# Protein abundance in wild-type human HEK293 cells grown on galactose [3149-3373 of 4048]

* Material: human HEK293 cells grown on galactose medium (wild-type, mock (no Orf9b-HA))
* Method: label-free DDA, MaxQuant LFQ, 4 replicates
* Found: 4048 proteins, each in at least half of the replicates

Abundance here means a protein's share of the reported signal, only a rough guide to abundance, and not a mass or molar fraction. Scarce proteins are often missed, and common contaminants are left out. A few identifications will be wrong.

| rank | gene | name | abundance (ppm) | found in |
| --- | --- | --- | --- | --- |
| 3149 | TMLHE | Trimethyllysine dioxygenase, mitochondrial | 35 | 4/4 |
| 3150 | CYRIB | CYFIP-related Rac1 interactor B | 35 | 4/4 |
| 3151 | CORO7 | Coronin-7 | 35 | 4/4 |
| 3152 | BCOR | BCL-6 corepressor | 35 | 4/4 |
| 3153 | ZNF281 | Zinc finger protein 281 | 35 | 3/4 |
| 3154 | RNMT | mRNA cap guanine-N(7) methyltransferase | 35 | 4/4 |
| 3155 | RIOX2 | Ribosomal oxygenase 2 | 35 | 4/4 |
| 3156 | INTS3 | Integrator complex subunit 3 | 35 | 4/4 |
| 3157 | RNASEH2A | Ribonuclease H2 subunit A | 35 | 4/4 |
| 3158 | EPS15 | Epidermal growth factor receptor substrate 15 | 35 | 4/4 |
| 3159 | UGGT2 | UDP-glucose:glycoprotein glucosyltransferase 2 | 35 | 4/4 |
| 3160 | ATF7IP | Activating transcription factor 7-interacting protein 1 | 35 | 4/4 |
| 3161 | PPP1R12A | Protein phosphatase 1 regulatory subunit 12A | 35 | 4/4 |
| 3162 | KAT6A | Histone acetyltransferase KAT6A | 35 | 4/4 |
| 3163 | ISG20L2 | Interferon-stimulated 20 kDa exonuclease-like 2 | 35 | 4/4 |
| 3164 | KLC2 | Kinesin light chain 2 | 35 | 4/4 |
| 3165 | ARMT1 | Damage-control phosphatase ARMT1 | 35 | 4/4 |
| 3166 | RAB31 | Ras-related protein Rab-31 | 35 | 3/4 |
| 3167 | PPP4R3A | Serine/threonine-protein phosphatase 4 regulatory subunit 3A | 35 | 4/4 |
| 3168 | SLC30A5 | Proton-coupled zinc antiporter SLC30A5 | 35 | 4/4 |
| 3169 | SPRYD7 | SPRY domain-containing protein 7 | 35 | 4/4 |
| 3170 | RABAC1 | Prenylated Rab acceptor protein 1 | 35 | 3/4 |
| 3171 | UROD | Uroporphyrinogen decarboxylase | 35 | 4/4 |
| 3172 | MOV10 | Helicase MOV-10 | 35 | 4/4 |
| 3173 | RPP25L | Ribonuclease P protein subunit p25-like protein | 35 | 4/4 |
| 3174 | CDCA5 | Sororin | 35 | 4/4 |
| 3175 | MRPL34 | Large ribosomal subunit protein bL34m | 35 | 4/4 |
| 3176 | ARL2BP | ADP-ribosylation factor-like protein 2-binding protein | 35 | 4/4 |
| 3177 | PEG10 | Retrotransposon-derived protein PEG10 | 35 | 3/4 |
| 3178 | USP11 | Ubiquitin carboxyl-terminal hydrolase 11 | 35 | 3/4 |
| 3179 | HSBP1 | Heat shock factor-binding protein 1 | 35 | 4/4 |
| 3180 | SMAP1 | Stromal membrane-associated protein 1 | 35 | 3/4 |
| 3181 | BRD3 | Bromodomain-containing protein 3 | 34 | 4/4 |
| 3182 | LRRC57 | Leucine-rich repeat-containing protein 57 | 34 | 2/4 |
| 3183 | SLC6A15 | Sodium-dependent neutral amino acid transporter B(0)AT2 | 34 | 4/4 |
| 3184 | TPBG | Trophoblast glycoprotein | 34 | 3/4 |
| 3185 | GDPD1 | Lysophospholipase D GDPD1 | 34 | 4/4 |
| 3186 | TFAP2A | Transcription factor AP-2-alpha | 34 | 3/4 |
| 3187 | STRN | Striatin | 34 | 4/4 |
| 3188 | POP1 | Ribonucleases P/MRP protein subunit POP1 | 34 | 4/4 |
| 3189 | MAGED2 | Melanoma-associated antigen D2 | 34 | 4/4 |
| 3190 | UBE2C | Ubiquitin-conjugating enzyme E2 C | 34 | 4/4 |
| 3191 | ELAVL2/ELAVL4 | ELAV-like protein 2 | 34 | 4/4 |
| 3192 | KLHL15 | Kelch-like protein 15 | 34 | 4/4 |
| 3193 | ERBIN | Erbin | 34 | 4/4 |
| 3194 | MED4 | Mediator of RNA polymerase II transcription subunit 4 | 34 | 4/4 |
| 3195 | KIAA2013 | Uncharacterized protein KIAA2013 | 34 | 4/4 |
| 3196 | MFGE8 | Lactadherin | 34 | 4/4 |
| 3197 | GIGYF2 | GRB10-interacting GYF protein 2 | 34 | 4/4 |
| 3198 | UBE4A | Ubiquitin conjugation factor E4 A | 34 | 4/4 |
| 3199 | TFB2M | Dimethyladenosine transferase 2, mitochondrial | 34 | 4/4 |
| 3200 | LAMTOR4 | Ragulator complex protein LAMTOR4 | 34 | 2/4 |
| 3201 | MTG1 | Mitochondrial ribosome-associated GTPase 1 | 34 | 4/4 |
| 3202 | PRIM1 | DNA primase small subunit | 34 | 4/4 |
| 3203 | GLE1 | mRNA export factor GLE1 | 34 | 4/4 |
| 3204 | SAP130 | Histone deacetylase complex subunit SAP130 | 34 | 4/4 |
| 3205 | LACTB | Serine beta-lactamase-like protein LACTB, mitochondrial | 34 | 4/4 |
| 3206 | FLAD1 | FAD synthase | 34 | 4/4 |
| 3207 | SYNJ2BP | Synaptojanin-2-binding protein | 33 | 3/4 |
| 3208 | RNF20 | E3 ubiquitin-protein ligase BRE1A | 33 | 4/4 |
| 3209 | RETREG3 | Reticulophagy regulator 3 | 33 | 4/4 |
| 3210 | CWC22 | Pre-mRNA-splicing factor CWC22 homolog | 33 | 4/4 |
| 3211 | ARMCX3 | Armadillo repeat-containing X-linked protein 3 | 33 | 4/4 |
| 3212 | NUDT9 | ADP-ribose pyrophosphatase, mitochondrial | 33 | 4/4 |
| 3213 | RFX1 | MHC class II regulatory factor RFX1 | 33 | 4/4 |
| 3214 | OMA1 | Metalloendopeptidase OMA1, mitochondrial | 33 | 4/4 |
| 3215 | NAPG | Gamma-soluble NSF attachment protein | 33 | 4/4 |
| 3216 | NUBP2 | Cytosolic Fe-S cluster assembly factor NUBP2 | 33 | 4/4 |
| 3217 | TM2D3 | TM2 domain-containing protein 3 | 33 | 2/4 |
| 3218 | NT5DC1 | 5'-nucleotidase domain-containing protein 1 | 33 | 4/4 |
| 3219 | NCKAP1 | Nck-associated protein 1 | 33 | 4/4 |
| 3220 | ABLIM1 | Actin-binding LIM protein 1 | 33 | 3/4 |
| 3221 | SLC25A15 | Mitochondrial ornithine transporter 1 | 33 | 4/4 |
| 3222 | SCAF8 | SR-related and CTD-associated factor 8 | 33 | 4/4 |
| 3223 | NSMCE4A | Non-structural maintenance of chromosomes element 4 homolog A | 33 | 4/4 |
| 3224 | PSMG2 | Proteasome assembly chaperone 2 | 33 | 4/4 |
| 3225 | GALNT3 | Polypeptide N-acetylgalactosaminyltransferase 3 | 33 | 4/4 |
| 3226 | TIA1 | Cytotoxic granule associated RNA binding protein TIA1 | 33 | 4/4 |
| 3227 | CNOT3 | CCR4-NOT transcription complex subunit 3 | 33 | 3/4 |
| 3228 | PDXDC1 | Pyridoxal-dependent decarboxylase domain-containing protein 1 | 33 | 4/4 |
| 3229 | HAUS5 | HAUS augmin-like complex subunit 5 | 33 | 4/4 |
| 3230 | CPNE8 | Copine-8 | 33 | 4/4 |
| 3231 | RPUSD3 | Mitochondrial mRNA pseudouridine synthase RPUSD3 | 33 | 4/4 |
| 3232 | OXSR1 | Serine/threonine-protein kinase OSR1 | 33 | 4/4 |
| 3233 | GPR107 | Protein GPR107 | 33 | 4/4 |
| 3234 | UPF3B | Regulator of nonsense transcripts 3B | 33 | 4/4 |
| 3235 | PAPSS1 | Bifunctional 3'-phosphoadenosine 5'-phosphosulfate synthase 1 | 33 | 4/4 |
| 3236 | BUD23 | 18S rRNA (guanine-N(7))-methyltransferase | 33 | 4/4 |
| 3237 | TAF10 | Transcription initiation factor TFIID subunit 10 | 33 | 4/4 |
| 3238 | TP53RK | EKC/KEOPS complex subunit TP53RK | 32 | 4/4 |
| 3239 | SLC4A7 | Sodium bicarbonate cotransporter 3 | 32 | 4/4 |
| 3240 | ALG9 | Alpha-1,2-mannosyltransferase ALG9 | 32 | 4/4 |
| 3241 | STX16 | Syntaxin-16 | 32 | 4/4 |
| 3242 | AGPAT3 | 1-acyl-sn-glycerol-3-phosphate acyltransferase gamma | 32 | 4/4 |
| 3243 | VTA1 | Vacuolar protein sorting-associated protein VTA1 homolog | 32 | 3/4 |
| 3244 | UCK2 | Uridine-cytidine kinase 2 | 32 | 4/4 |
| 3245 | SCAMP4 | Secretory carrier-associated membrane protein 4 | 32 | 4/4 |
| 3246 | CEP170 | Centrosomal protein of 170 kDa | 32 | 4/4 |
| 3247 | IMPA1 | Inositol monophosphatase 1 | 32 | 4/4 |
| 3248 | ENDOD1 | Endonuclease domain-containing 1 protein | 32 | 3/4 |
| 3249 | GINS4 | DNA replication complex GINS protein SLD5 | 32 | 4/4 |
| 3250 | RAI14 | Ankycorbin | 32 | 4/4 |
| 3251 | PRORP | Mitochondrial ribonuclease P catalytic subunit | 32 | 4/4 |
| 3252 | PDK2 | [Pyruvate dehydrogenase (acetyl-transferring)] kinase isozyme 2, mitochondrial | 32 | 4/4 |
| 3253 | CARS1 | Cysteine--tRNA ligase, cytoplasmic | 32 | 4/4 |
| 3254 | GUSB | Beta-glucuronidase | 32 | 4/4 |
| 3255 | CENPH | Centromere protein H | 32 | 4/4 |
| 3256 | MPRIP | Myosin phosphatase Rho-interacting protein | 32 | 4/4 |
| 3257 | KMT2B | Histone-lysine N-methyltransferase 2B | 32 | 4/4 |
| 3258 | GPR89B/GPR89A | Golgi pH regulator B | 32 | 4/4 |
| 3259 | PHF14 | PHD finger protein 14 | 32 | 4/4 |
| 3260 | FOXRED1 | FAD-dependent oxidoreductase domain-containing protein 1 | 32 | 4/4 |
| 3261 | FNDC3A | Fibronectin type-III domain-containing protein 3A | 32 | 4/4 |
| 3262 | TRMT1 | tRNA (guanine(26)-N(2))-dimethyltransferase | 32 | 4/4 |
| 3263 | EPB41L5 | Band 4.1-like protein 5 | 32 | 4/4 |
| 3264 | PEX19 | Peroxisomal biogenesis factor 19 | 32 | 2/4 |
| 3265 | RBMS1/RBMS2 | RNA-binding motif, single-stranded-interacting protein 1 | 32 | 4/4 |
| 3266 | ODR4 | Protein odr-4 homolog | 32 | 4/4 |
| 3267 | IQGAP2 | Ras GTPase-activating-like protein IQGAP2 | 32 | 4/4 |
| 3268 | UTP23 | rRNA-processing protein UTP23 homolog | 32 | 4/4 |
| 3269 | DHODH | Dihydroorotate dehydrogenase (quinone), mitochondrial | 32 | 4/4 |
| 3270 | ANAPC4 | Anaphase-promoting complex subunit 4 | 32 | 4/4 |
| 3271 | GOLM2 | Protein GOLM2 | 31 | 4/4 |
| 3272 | METTL1 | tRNA (guanine-N(7)-)-methyltransferase | 31 | 4/4 |
| 3273 | HMBS | Porphobilinogen deaminase | 31 | 4/4 |
| 3274 | ADPRS | ADP-ribosylhydrolase ARH3 | 31 | 4/4 |
| 3275 | CTSZ | Cathepsin Z | 31 | 4/4 |
| 3276 | LPGAT1 | Acyl-CoA:lysophosphatidylglycerol acyltransferase 1 | 31 | 4/4 |
| 3277 | PIK3R2 | Phosphatidylinositol 3-kinase regulatory subunit beta | 31 | 4/4 |
| 3278 | ZC3HC1 | Zinc finger C3HC-type protein 1 | 31 | 4/4 |
| 3279 | KAT8 | Histone acetyltransferase KAT8 | 31 | 3/4 |
| 3280 | RAB34 | Ras-related protein Rab-34 | 31 | 3/4 |
| 3281 | FXR1 | RNA-binding protein FXR1 | 31 | 4/4 |
| 3282 | MYLK | Myosin light chain kinase, smooth muscle | 31 | 4/4 |
| 3283 | MPP1 | 55 kDa erythrocyte membrane protein | 31 | 4/4 |
| 3284 | GSK3A | Glycogen synthase kinase-3 alpha | 31 | 4/4 |
| 3285 | DHX40 | Probable ATP-dependent RNA helicase DHX40 | 31 | 4/4 |
| 3286 | HLCS | Biotin--protein ligase | 31 | 4/4 |
| 3287 | RRAS2 | Ras-related protein R-Ras2 | 31 | 4/4 |
| 3288 | DYNC2H1 | Cytoplasmic dynein 2 heavy chain 1 | 31 | 4/4 |
| 3289 | INTS10 | Integrator complex subunit 10 | 31 | 4/4 |
| 3290 | PPP6R3 | Serine/threonine-protein phosphatase 6 regulatory subunit 3 | 31 | 4/4 |
| 3291 | CXADR | Coxsackievirus and adenovirus receptor | 31 | 4/4 |
| 3292 | ABCC4 | ATP-binding cassette sub-family C member 4 | 31 | 4/4 |
| 3293 | RBM45 | RNA-binding protein 45 | 31 | 4/4 |
| 3294 | VTI1B | Vesicle transport through interaction with t-SNAREs homolog 1B | 31 | 3/4 |
| 3295 | HSD17B7 | 3-keto-steroid reductase/17-beta-hydroxysteroid dehydrogenase 7 | 31 | 4/4 |
| 3296 | ORC3 | Origin recognition complex subunit 3 | 31 | 4/4 |
| 3297 | JUN | Transcription factor Jun | 31 | 3/4 |
| 3298 | WDR44 | WD repeat-containing protein 44 | 31 | 4/4 |
| 3299 | COL4A1 | Collagen alpha-1(IV) chain | 31 | 3/4 |
| 3300 | MPHOSPH8 | M-phase phosphoprotein 8 | 31 | 4/4 |
| 3301 | SLU7 | Pre-mRNA-splicing factor SLU7 | 31 | 4/4 |
| 3302 | SPR | Sepiapterin reductase | 31 | 4/4 |
| 3303 | PDPR | Pyruvate dehydrogenase phosphatase regulatory subunit, mitochondrial | 31 | 4/4 |
| 3304 | NELFE | Negative elongation factor E | 30 | 4/4 |
| 3305 | NDRG3 | Protein NDRG3 | 30 | 4/4 |
| 3306 | HDHD2 | Haloacid dehalogenase-like hydrolase domain-containing protein 2 | 30 | 4/4 |
| 3307 | FAM241B | Protein FAM241B | 30 | 4/4 |
| 3308 | TUBB3 | Tubulin beta-3 chain | 30 | 4/4 |
| 3309 | S100A13 | Protein S100-A13 | 30 | 4/4 |
| 3310 | RAB3GAP1 | Rab3 GTPase-activating protein catalytic subunit | 30 | 4/4 |
| 3311 | ASCC2 | Activating signal cointegrator 1 complex subunit 2 | 30 | 4/4 |
| 3312 | EI24 | Etoposide-induced protein 2.4 homolog | 30 | 3/4 |
| 3313 | ARHGAP17 | Rho GTPase-activating protein 17 | 30 | 3/4 |
| 3314 | ZNF598 | E3 ubiquitin-protein ligase ZNF598 | 30 | 4/4 |
| 3315 | TUBGCP3 | Gamma-tubulin complex component 3 | 30 | 4/4 |
| 3316 | SMARCA1 | SWI/SNF-related matrix-associated actin-dependent regulator of chromatin subfamily A member 1 | 30 | 4/4 |
| 3317 | ATP6V1F | V-type proton ATPase subunit F | 30 | 2/4 |
| 3318 | PLAA | Phospholipase A-2-activating protein | 30 | 4/4 |
| 3319 | RELA | Transcription factor p65 | 30 | 3/4 |
| 3320 | POLA2 | DNA polymerase alpha subunit B | 30 | 4/4 |
| 3321 | GTF2H2C/GTF2H2 | General transcription factor IIH subunit 2-like protein | 30 | 4/4 |
| 3322 | EDEM3 | ER degradation-enhancing alpha-mannosidase-like protein 3 | 30 | 4/4 |
| 3323 | PYCR3 | Pyrroline-5-carboxylate reductase 3 | 30 | 4/4 |
| 3324 | DBR1 | Lariat debranching enzyme | 30 | 4/4 |
| 3325 | FUCA2 | Plasma alpha-L-fucosidase | 30 | 4/4 |
| 3326 | AKAP17A | A-kinase anchor protein 17A | 30 | 4/4 |
| 3327 | TBC1D15 | TBC1 domain family member 15 | 30 | 4/4 |
| 3328 | EIF4G3 | Eukaryotic translation initiation factor 4 gamma 3 | 30 | 4/4 |
| 3329 | ISCA1 | Iron-sulfur cluster assembly 1 homolog, mitochondrial | 30 | 3/4 |
| 3330 | CYP4X1 | Cytochrome P450 4X1 | 30 | 4/4 |
| 3331 | UBE2O | (E3-independent) E2 ubiquitin-conjugating enzyme | 30 | 4/4 |
| 3332 | SH3BGRL | Adapter SH3BGRL | 30 | 4/4 |
| 3333 | RBMXL1 | RNA binding motif protein, X-linked-like-1 | 30 | 3/4 |
| 3334 | PRKCA/PRKCB | Protein kinase C alpha type | 30 | 4/4 |
| 3335 | AMFR | E3 ubiquitin-protein ligase AMFR | 29 | 4/4 |
| 3336 | CNOT10 | CCR4-NOT transcription complex subunit 10 | 29 | 4/4 |
| 3337 | NELFB | Negative elongation factor B | 29 | 4/4 |
| 3338 | P3H3 | Prolyl 3-hydroxylase 3 | 29 | 4/4 |
| 3339 | DAXX | Death domain-associated protein 6 | 29 | 4/4 |
| 3340 | RAB3GAP2 | Rab3 GTPase-activating protein non-catalytic subunit | 29 | 4/4 |
| 3341 | ERAP2 | Endoplasmic reticulum aminopeptidase 2 | 29 | 4/4 |
| 3342 | ATRX | Transcriptional regulator ATRX | 29 | 4/4 |
| 3343 | NUDCD3 | NudC domain-containing protein 3 | 29 | 4/4 |
| 3344 | ZNF830 | Zinc finger protein 830 | 29 | 4/4 |
| 3345 | SDHD | Succinate dehydrogenase [ubiquinone] cytochrome b small subunit, mitochondrial | 29 | 2/4 |
| 3346 | HINT3 | Adenosine 5'-monophosphoramidase HINT3 | 29 | 4/4 |
| 3347 | CRELD1 | Protein disulfide isomerase CRELD1 | 29 | 3/4 |
| 3348 | DUSP3 | Dual specificity protein phosphatase 3 | 29 | 4/4 |
| 3349 | HIRA | Protein HIRA | 29 | 4/4 |
| 3350 | ANAPC1 | Anaphase-promoting complex subunit 1 | 29 | 4/4 |
| 3351 | WAC | WW domain-containing adapter protein with coiled-coil | 29 | 3/4 |
| 3352 | SQLE | Squalene monooxygenase | 29 | 4/4 |
| 3353 | BLM | RecQ-like DNA helicase BLM | 29 | 4/4 |
| 3354 | PITHD1 | PITH domain-containing protein 1 | 29 | 4/4 |
| 3355 | WDR76 | WD repeat-containing protein 76 | 29 | 4/4 |
| 3356 | CNNM3 | Metal transporter CNNM3 | 29 | 4/4 |
| 3357 | SLK | STE20-like serine/threonine-protein kinase | 29 | 4/4 |
| 3358 | DLG3 | Disks large homolog 3 | 29 | 3/4 |
| 3359 | POLD1 | DNA polymerase delta catalytic subunit | 29 | 4/4 |
| 3360 | FOXRED2 | FAD-dependent oxidoreductase domain-containing protein 2 | 29 | 4/4 |
| 3361 | SPC24 | Kinetochore protein Spc24 | 29 | 3/4 |
| 3362 | COG1 | Conserved oligomeric Golgi complex subunit 1 | 29 | 4/4 |
| 3363 | ADD2 | Beta-adducin | 29 | 4/4 |
| 3364 | S100A10 | Protein S100-A10 | 29 | 4/4 |
| 3365 | SYF2 | Pre-mRNA-splicing factor SYF2 | 29 | 3/4 |
| 3366 | PTPA | Serine/threonine-protein phosphatase 2A activator | 29 | 4/4 |
| 3367 | TBCD | Tubulin-specific chaperone D | 29 | 4/4 |
| 3368 | VPS28 | Vacuolar protein sorting-associated protein 28 homolog | 29 | 4/4 |
| 3369 | CACTIN | Splicing factor Cactin | 29 | 3/4 |
| 3370 | CUTC | Copper homeostasis protein cutC homolog | 28 | 4/4 |
| 3371 | CDCA3 | Cell division cycle-associated protein 3 | 28 | 3/4 |
| 3372 | NELFA | Negative elongation factor A | 28 | 4/4 |
| 3373 | CNOT9 | CCR4-NOT transcription complex subunit 9 | 28 | 4/4 |